## Proteome of Entamoeba histolytica HM1:IMSS trophozoites grown in complete serum medium (1 to 366 of 1831)

Trophozoites of the HM1:IMSS strain of Entamoeba histolytica, the amoeba that causes amoebic dysentery and liver abscess, were grown axenically in TYI-S-33 medium with 15% adult bovine serum. Cells were washed free of serum and lysed whole. This parasite lacks conventional mitochondria and relies on glycolysis and fermentation to ethanol for energy.

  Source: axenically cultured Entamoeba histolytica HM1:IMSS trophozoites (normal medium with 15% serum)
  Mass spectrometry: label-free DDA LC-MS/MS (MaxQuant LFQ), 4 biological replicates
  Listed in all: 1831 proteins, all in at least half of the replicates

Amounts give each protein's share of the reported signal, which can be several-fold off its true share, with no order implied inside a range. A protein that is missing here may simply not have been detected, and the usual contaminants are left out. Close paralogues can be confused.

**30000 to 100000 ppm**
  EHI_107290 (Actin)
  EHI_150490 (Aldehyde-alcohol dehydrogenase)
  ENO (Enolase 1)
  PPDK (Pyruvate, phosphate dikinase)

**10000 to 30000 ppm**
  ADH3 (NADP-dependent alcohol dehydrogenase 3)
  CL6EHI_044970 (Malic enzyme)
  EHI_008200 (Glyceraldehyde-3-phosphate dehydrogenase)
  EHI_011210 (Elongation factor 1-alpha)
  EHI_051060 (pyruvate dehydrogenase (NADP(+)))
  EHI_098570 (fructose-bisphosphate aldolase)
  EHI_110180 (Myosin heavy chain)
  EHI_176140 (Profilin-1)
  EHI_178960 (Acetyl-CoA synthetase, putative)
  EHI_188180 (Phosphoglycerate kinase)
  EHI_189490 (Elongation factor 2)
  P19476 (Putative peroxiredoxin)

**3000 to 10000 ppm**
  ACTO (Actophorin)
  ADH1 (NADP-dependent isopropanol dehydrogenase)
  CP2 (Cysteine proteinase 2)
  CRT (Calreticulin)
  CYP1 (Peptidyl-prolyl cis-trans isomerase)
  EHI_000510 (Large ribosomal subunit protein uL4)
  EHI_005150 (TNase-like domain-containing protein)
  EHI_005890 (60S ribosomal protein L3, putative)
  EHI_006810 (14-3-3 protein 3)
  EHI_042170 (Aminoacyl-histidine dipeptidase, putative)
  EHI_050940 (phosphoglycerate mutase (2,3-diphosphoglycerate-independent))
  EHI_052400 (Elongation factor 1-alpha)
  EHI_052860 (Heat shock protein 70, putative)
  EHI_070720 (Inositol-3-phosphate synthase)
  EHI_077500 (Galactose-specific adhesin 170kD subunit)
  EHI_081410 (Small ribosomal subunit protein uS2)
  EHI_083620 (Uncharacterized protein)
  EHI_096710 (Type A flavoprotein, putative)
  EHI_101240 (Nuclease domain containing protein)
  EHI_104390 (Actin binding protein, putative)
  EHI_104630 (Filamin 2, putative)
  EHI_105210 (F-BAR domain-containing protein)
  EHI_118750 (ADF-H domain-containing protein)
  EHI_125950 (Alcohol dehydrogenase, putative)
  EHI_136150 (Adenylyl cyclase-associated protein)
  EHI_138770 (60S acidic ribosomal protein P2, putative)
  EHI_159480 (Pore-forming peptide amoebapore A)
  EHI_165350 (Malate dehydrogenase, putative)
  EHI_167300 (Grainin 1)
  EHI_168340 (Coactosin)
  EHI_199000 (Calponin homology domain protein, putative)
  EHI_199590 (Endoplasmic reticulum chaperone BIP)
  grainin 2 (Grainin 2)
  igl1 (Gal galnac lectin subunit igl1)
  PDI (protein disulfide-isomerase)
  PEPCK2 (PPi-type phosphoenolpyruvate carboxykinase 2)
  Q1EQ28 (Clathrin heavy chain)
  Q24858 (proton-translocating NAD(P)(+) transhydrogenase)
  SODB (Superoxide dismutase [Fe])
  TPI (Triosephosphate isomerase)

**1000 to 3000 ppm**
  2.t00127 (Small ribosomal subunit protein uS4)
  AK (Adenylate kinase)
  CP1 (Cysteine proteinase 1)
  CP5 (Cysteine proteinase)
  cysteine synthase type II (Cysteine synthase type II)
  EHI_000440 (UTP--glucose-1-phosphate uridylyltransferase)
  EHI_000590 (40S ribosomal protein S6)
  EHI_000730 (Pyrophosphate--fructose 6-phosphate 1-phosphotransferase)
  EHI_002160 (transketolase)
  EHI_004490 (Thioredoxin)
  EHI_004550 (Calcium-regulated actin-bundling protein C-terminal domain-containing protein)
  EHI_006860 (60S ribosomal protein L5, putative)
  EHI_008010 (40S ribosomal protein S16, putative)
  EHI_008380 (Aminopeptidase)
  EHI_010070 (Xaa-Pro dipeptidase)
  EHI_010570 (Calcium-regulated actin-bundling protein C-terminal domain-containing protein)
  EHI_012360 (Ribosomal protein S14, putative)
  EHI_012480 (60S ribosomal protein L10a-2, putative)
  EHI_014110 (60S ribosomal protein L35a, putative)
  EHI_017700 (60S ribosomal protein L13, putative)
  EHI_020280 (Small ribosomal subunit protein uS5)
  EHI_020300 (Ribosomal protein L15)
  EHI_021360 (TCTP domain-containing protein)
  EHI_021560 (Thioredoxin, putative)
  EHI_023500 (Calmodulin, putative)
  EHI_026340 (Thioredoxin, putative)
  EHI_030710 (60S ribosomal protein L12, putative)
  EHI_030820 (Actin-related protein 2/3 complex subunit 4)
  EHI_033250 (Polyadenylate-binding protein, putative)
  EHI_035600 (60S ribosomal protein L18a)
  EHI_037130 (40S ribosomal protein S17, putative)
  EHI_038580 (60S ribosomal protein L11, putative)
  EHI_039190 (Aldose reductase, putative)
  EHI_042920 (60S acidic riboomal protein P1, putative)
  EHI_044590 (Small ribosomal subunit protein uS7)
  EHI_044810 (Ribosomal protein L10, putative)
  EHI_045300 (Large ribosomal subunit protein eL6)
  EHI_047800 (Uncharacterized protein)
  EHI_047810 (Lysine--tRNA ligase)
  EHI_048740 (Purine nucleoside phosphorylase, putative)
  EHI_050130 (60S ribosomal protein L14, putative)
  EHI_057670 (20 kDa antigen)
  EHI_058090 (Ras family GTPase)
  EHI_059830 (Uncharacterized protein)
  EHI_059860 (C2 domain containing protein)
  EHI_062790 (Thioredoxin, putative)
  EHI_065270 (Small ribosomal subunit protein eS1)
  EHI_065490 (F-BAR domain-containing protein)
  EHI_067530 (40S ribosomal protein S7)
  EHI_068250 (Adenosylhomocysteinase)
  EHI_068510 (Uncharacterized protein)
  EHI_069320 (C2 domain containing protein)
  EHI_073460 (glycine--tRNA ligase)
  EHI_073600 (40S ribosomal protein S15a, putative)
  EHI_078300 (40S ribosomal protein S24, putative)
  EHI_079190 (60S ribosomal protein L18, putative)
  EHI_080260 (START domain-containing protein)
  EHI_080740 (Filopodin, putative)
  EHI_083250 (Alpha-NAC protein, putative)
  EHI_083270 (Ubiquitin, putative)
  EHI_083590 (Coronin)
  EHI_085980 (Glycosyltransferase, putative)
  EHI_086510 (40S ribosomal protein S8)
  EHI_087570 (Endoribonuclease L-PSP, putative)
  EHI_090400 (60S acidic ribosomal protein P0)
  EHI_091250 (Arp2/3 complex 34 kDa subunit)
  EHI_092080 (Uncharacterized protein)
  EHI_092640 (serine--tRNA ligase)
  EHI_093900 (RNA helicase)
  EHI_094100 (Galactokinase, putative)
  EHI_094120 (Actin-related protein 2/3 complex subunit)
  EHI_096420 (LIM zinc finger domain containing protein)
  EHI_096850 (Ribosomal protein L19)
  EHI_098280 (14-3-3 protein 2)
  EHI_098800 (NAD-dependent epimerase/dehydratase domain-containing protein)
  EHI_099700 (NAD(FAD)-dependent dehydrogenase, putative)
  EHI_103310 (60S ribosomal protein L7a)
  EHI_103430 (Cortexillin II, putative)
  EHI_103730 (Probable threonine--tRNA ligase, cytoplasmic)
  EHI_104560 (Cortexillin, putative)
  EHI_104660 (60S acidic ribosomal protein P1, putative)
  EHI_110400 (Guanine nucleotide-binding protein subunit beta 2-like 1, putative)
  EHI_110520 (Glutamate synthase beta subunit, putative)
  EHI_110720 (START domain-containing protein 10)
  EHI_111050 (Actin-related protein 2)
  EHI_112880 (40S ribosomal protein S13, putative)
  EHI_118160 (WD repeat protein)
  EHI_118170 (40S ribosomal protein S4, putative)
  EHI_121780 (Enhancer binding protein-1)
  EHI_126140 (60S ribosomal protein L9, putative)
  EHI_127330 (60S ribosomal protein L17, putative)
  EHI_130960 (Purine nucleoside phosphorylase, putative)
  EHI_138380 (Alpha-1,4 glucan phosphorylase)
  EHI_140740 (Sulfotransferase)
  EHI_146340 (40S ribosomal protein S3)
  EHI_146370 (60S ribosomal protein L27, putative)
  EHI_146390 (Elongation factor 1 beta, putative)
  EHI_147570 (Rho GDP exchange inhibitor, putative)
  EHI_148190 (GTP-binding nuclear protein)
  EHI_148470 (Aspartate--ammonia ligase, putative)
  EHI_148560 (4-alpha-glucanotransferase)
  EHI_150390 (fumarate hydratase)
  EHI_150470 (60S ribosomal protein L2)
  EHI_152570 (60S ribosomal protein L26, putative)
  EHI_155440 (Thioredoxin reductase)
  EHI_160980 (Uncharacterized protein)
  EHI_161070 (START domain-containing protein)
  EHI_163480 (90 kDa heat shock protein, putative)
  EHI_166490 (Alcohol dehydrogenase, putative)
  EHI_167060 (Rab GDP dissociation inhibitor)
  EHI_175050 (aspartate--tRNA ligase)
  EHI_181560 (60S ribosomal protein L13, putative)
  EHI_182670 (Enhancer binding protein-2, putative)
  EHI_182850 (Ribosomal protein L23A, putative)
  EHI_185280 (Phosphoglucomutase/phosphomannomutase family protein)
  EHI_186480 (Eukaryotic translation initiation factor 5A)
  EHI_186840 (Actin-binding protein, cofilin/tropomyosin family)
  EHI_188940 (60S ribosomal protein L32, putative)
  EHI_189930 (Calcium-regulated actin-bundling protein C-terminal domain-containing protein)
  EHI_196940 (Heat shock protein 90, putative)
  EHI_198930 (Actin-related protein 3, putative)
  EHI_199660 (PRA1 family protein)
  EHI_200080 (Purine nucleoside phosphorylase, putative)
  EhnifS (cysteine desulfurase)
  EhRab1A (Rab family GTPase)
  hgl2 (Galactose/N-acetyl-D-galactosamine lectin heavy subunit 2)
  HXK1 (Phosphotransferase)
  lgl1 (Galactose/N-acetyl-D-galactosamine lectin light subunit 1)
  Mdh1 (Malate dehydrogenase)
  O15593 (Actin)
  O15602 (Actobindin homolog)
  PEPCK1 (PPi-type phosphoenolpyruvate carboxykinase 1)
  PGM (Phosphoglucomutase)
  Q1EQ51 (EhSec31)
  Q8MU40 (Nitrogen fixation protein NifU)
  RACA (Rho-related protein racA)
  RPL21 (Large ribosomal subunit protein eL21)
  RPS18 (Small ribosomal subunit protein uS13)
  RPS19 (Small ribosomal subunit protein eS19)
  RPS27 (Small ribosomal subunit protein eS27)

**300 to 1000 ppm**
  ARG (Arginase)
  AS (Sulfate adenylyltransferase)
  C4M0M9
  CL6EHI_048310 (EhSec24C)
  CL6EHI_194500 (Adp-ribosylation factor putative)
  EHI_000610 (Nucleotide binding protein 2, putative)
  EHI_001400 (UV excision repair protein RAD23)
  EHI_004230 (Guanine nucleotide regulatory protein, putative)
  EHI_004640 (Vesicle-fusing ATPase)
  EHI_005020 (F-actin-capping protein subunit beta)
  EHI_005910 (Rho guanine nucleotide exchange factor, putative)
  EHI_006070 (DNA/RNA-binding protein Alba-like domain-containing protein)
  EHI_009240 (tyrosine--tRNA ligase)
  EHI_010560 (Acyl-CoA synthetase, putative)
  EHI_012980 (dihydropyrimidine dehydrogenase (NADP(+)))
  EHI_013260 (small monomeric GTPase)
  EHI_015120 (Leucine rich repeat protein, BspA family)
  EHI_015380 (Antigenic protein P1)
  EHI_016130 (WH2 domain-containing protein)
  EHI_017000 (Thioredoxin)
  EHI_020270 (Ubiquitin-activating enzyme, putative)
  EHI_020310 (40S ribosomal protein S23, putative)
  EHI_022130 (DNA double-strand break repair Rad50 ATPase)
  EHI_025230 (Ubiquitin-conjugating enzyme family protein)
  EHI_025360 (14-3-3 protein 1)
  EHI_029050 (Long-chain-fatty-acid--CoA ligase, putative)
  EHI_030760 (60S ribosomal protein L24, putative)
  EHI_031410 (GTP-binding protein)
  EHI_033740 (F-actin-capping protein subunit alpha)
  EHI_035800 (Ras GTPase activating protein, putative)
  EHI_038860 (40S ribosomal protein S28, putative)
  EHI_040400 (Proline--tRNA ligase)
  EHI_044940 (T-complex protein 1 subunit eta)
  EHI_045120 (Cell division cycle protein 48, putative)
  EHI_048560 (NAC-A/B domain-containing protein)
  EHI_048630 (Actin, putative)
  EHI_049910 (Threonine dehydratase, putative)
  EHI_049920 (Tubulin beta chain)
  EHI_050520 (Uncharacterized protein)
  EHI_051710 (60S ribosomal protein L23, putative)
  EHI_052780 (TolA-like protein, putative)
  EHI_053020 (26S protease regulatory subunit, putative)
  EHI_054800 (Variant sh3 domain containing protein)
  EHI_054830 (Calcium-transporting ATPase)
  EHI_056380 (Enhancer binding protein 2 (EBP2), putative)
  EHI_058080 (60S ribosomal protein L31, putative)
  EHI_062700 (glutamine--tRNA ligase)
  EHI_064570 (40S ribosomal protein S15, putative)
  EHI_065330 (Gal/GalNAc lectin subunit Igl2)
  EHI_066770 (Skp1 protein, putative)
  EHI_069060 (LIM zinc finger domain containing protein)
  EHI_073390 (Fe-hydrogenase, putative)
  EHI_073470 (ADP-ribosylation factor)
  EHI_074800 (40S ribosomal protein S25)
  EHI_076870 (Steroid 5-alpha reductase, putative)
  EHI_086690 (Calcium-regulated actin-bundling protein C-terminal domain-containing protein)
  EHI_088020 (Alcohol dehydrogenase, putative)
  EHI_092120 (60S ribosomal protein L44, putative)
  EHI_092390 (Threonine dehydratase, putative)
  EHI_092450 (Malate dehydrogenase, putative)
  EHI_092490 (Sulfotransferase)
  EHI_096830 (Alpha-1,4 glucan phosphorylase)
  EHI_098210 (Lysine and glutamic acid-rich protein 1 (KERP1))
  EHI_103270 (CCT-beta)
  EHI_103440 (Actin-related protein 2/3 complex subunit 5)
  EHI_103860 (Calcium-regulated actin-bundling protein C-terminal domain-containing protein)
  EHI_104360 (nucleoside-diphosphate kinase)
  EHI_105060 (Geranylgeranyl pyrophosphate synthase, putative)
  EHI_105270 (Receptor mediated endocytosis protein, putative)
  EHI_106090 (1,4-alpha-glucan branching enzyme)
  EHI_109680 (START domain containing protein)
  EHI_109920 (Uncharacterized protein)
  EHI_110350 (protein disulfide-isomerase)
  EHI_110740 (Axoneme-associated protein mst101)
  EHI_110810 (Unconventional myosin IB)
  EHI_111570 (60S ribosomal protein L26, putative)
  EHI_111760 (40S ribosomal protein S12)
  EHI_114120 (T-complex protein 1 subunit delta)
  EHI_115300 (Centromere/microtubule binding protein cbf5, putative)
  EHI_118840 (rRNA 2'-O-methyltransferase fibrillarin)
  EHI_119540 (Eukaryotic translation elongation factor 1 gamma, putative)
  EHI_120360 (Grainin, putative)
  EHI_122740 (Nucleolar protein 56)
  EHI_123390 (Peroxiredoxin)
  EHI_124330 (60S ribosomal protein L36, putative)
  EHI_124880 (inorganic diphosphatase)
  EHI_125650 (PIWI, putative)
  EHI_125800 (Chaperonin-containing TCP-1, zeta subunit, putative)
  EHI_126870 (40S ribosomal protein S21)
  EHI_126880 (Methionine aminopeptidase 2)
  EHI_126920 (asparagine--tRNA ligase)
  EHI_128100 (Peptidyl-prolyl cis-trans isomerase)
  EHI_130930 (Purine nucleoside phosphorylase, putative)
  EHI_134810 (Rubrerythrin, putative)
  EHI_137110 (Uncharacterized protein)
  EHI_140170 (Small ribosomal subunit protein uS10)
  EHI_140350 (G protein alpha subunit, putative)
  EHI_140720 (Myosin heavy chain)
  EHI_141940 (Large ribosomal subunit protein eL22)
  EHI_143110 (Acetyltransferase, putative)
  EHI_146180 (small monomeric GTPase)
  EHI_146330 (Calpain large subunit domain III containing protein)
  EHI_146530 (60S ribosomal protein L7, putative)
  EHI_148270 (Obg-like ATPase 1)
  EHI_148790 (Gal/GalNAc lectin light subunit)
  EHI_148890 (Calmodulin, putative)
  EHI_151600 (RNA helicase)
  EHI_154450 (4Fe-4S ferredoxin-type domain-containing protein)
  EHI_155220 (T-complex protein 1 subunit alpha)
  EHI_155410 (40S ribosomal protein S11, putative)
  EHI_155570 (glutamate--tRNA ligase)
  EHI_156420 (Calponin-homology (CH) domain-containing protein)
  EHI_156670 (non-specific serine/threonine protein kinase)
  EHI_158240 (3-ketoacyl-CoA synthase)
  EHI_158250 (T-complex protein 1 subunit gamma)
  EHI_158550 (40S ribosomal protein S26)
  EHI_159620 (TolA protein, putative)
  EHI_161970 (leucine--tRNA ligase)
  EHI_163260 (Copine, putative)
  EHI_163650 (Proteasome subunit alpha type)
  EHI_164430 (Actinin-like protein, putative)
  EHI_164800 (Uncharacterized protein)
  EHI_164810 (AP-3 complex subunit delta)
  EHI_164870 (60S ribosomal protein L34, putative)
  EHI_167130 (Filopodin, putative)
  EHI_170420 (Thioredoxin, putative)
  EHI_174640 (Glucosamine-6-phosphate isomerase, putative)
  EHI_174910 (Actin-related protein 2/3 complex subunit 3)
  EHI_175020 (Peptidase, putative)
  EHI_176820 (N-acetylmuraminidase, putative)
  EHI_176970 (Cdc48-like protein, putative)
  EHI_177660 (isoleucine--tRNA ligase)
  EHI_177990 (Leucine-rich repeat containing protein)
  EHI_178470 (Uncharacterized protein)
  EHI_179330 (Protein phosphatase family protein)
  EHI_186770 (Twinfilin)
  EHI_186830 (60S acidic ribosomal protein P2, putative)
  EHI_187110 (Rho GTPase activating protein, putative)
  EHI_187770 (SH3 domain protein)
  EHI_188960 (Histone H2A)
  EHI_191900 (Cortexillin, putative)
  EHI_192050 (UDP-glucose 4-epimerase)
  EHI_193350 (3',5'-bisphosphate nucleotidase)
  EHI_194520 (LIM zinc finger domain containing protein)
  EHI_194540 (Pore-forming peptide amoebapore B)
  EHI_194550 (Uncharacterized protein)
  EHI_197010 (Phosphatidylinositol 3,4,5-trisphosphate 3-phosphatase and dual-specificity protein phosphatase PTEN)
  EHI_197030 (40S ribosomal protein S10, putative)
  EHI_198580 (Flavodoxin-like domain-containing protein)
  EHI_198610 (Flavin reductase like domain-containing protein)
  EHI_198750 (Polyadenylate-binding protein, putative)
  EHI_198870 (Transcription factor BTF3, putative)
  EhPGDH (D 3 phosphoglycerate dehydrogenase putative)
  EhPGP6 (p-glycoprotein 6)
  EhRab11B (small GTPase Rab11B)
  EhRab2C (Small GTPase EhRab2C)
  EhRab7A (small GTPase Rab7A)
  EhRabC3 (Rab family GTPase)
  EhRabX11 (Ras-related protein Rab)
  EhRabX31 (Rab family GTPase)
  G6PI (Glucose-6-phosphate isomerase)
  HCP (Hybrid-cluster protein)
  hgl1 (Galactose/N-acetyl-D-galactosamine lectin heavy subunit 1)
  Q1EQ27 (AP complex subunit beta)
  Q1EQ50 (Protein transport protein SEC23)
  Q24802 (H(+)-transporting two-sector ATPase)
  Q4VSM4 (Vacuolar proton pump subunit B)
  rab8 (Ras-related protein Rab-1)
  RACG (Rho-related protein racG)
  rpl27a-2 (Large ribosomal subunit protein uL15B/uL15D)

Actin and the enzymes of the parasite's fermentative energy metabolism dominate the top of the list, including bifunctional aldehyde-alcohol dehydrogenase, pyruvate phosphate dikinase, pyruvate:ferredoxin oxidoreductase (listed as pyruvate dehydrogenase (NADP+)) and several alcohol dehydrogenases. Virulence factors are also abundant, among them the 170 kDa Gal/GalNAc lectin subunit, the Igl1 intermediate lectin subunit, amoebapore A and cysteine proteinase 2. Values are each protein's share of the total protein signal, not absolute amounts.